DG 16:0_17:0

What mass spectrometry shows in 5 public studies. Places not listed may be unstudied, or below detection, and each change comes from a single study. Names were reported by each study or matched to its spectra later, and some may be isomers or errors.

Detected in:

  HEK293 cells (Homo sapiens) — 1 study
  subcutaneous adipose tissue (Homo sapiens) — 1 study
  visceral adipose tissue (Homo sapiens) — 1 study
  A375 cells (Homo sapiens) — 1 study
  MIA PaCa-2 cells (Homo sapiens) — 1 study
  adrenal gland (Mus musculus) — 1 study
  brown adipose tissue (Mus musculus) — 1 study
  skeletal muscle (Mus musculus) — 1 study
  small intestine (Mus musculus) — 1 study
  white adipose tissue (Mus musculus) — 1 study

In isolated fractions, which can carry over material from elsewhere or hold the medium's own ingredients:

  skeletal muscle, mitochondria (Mus musculus) — 1 study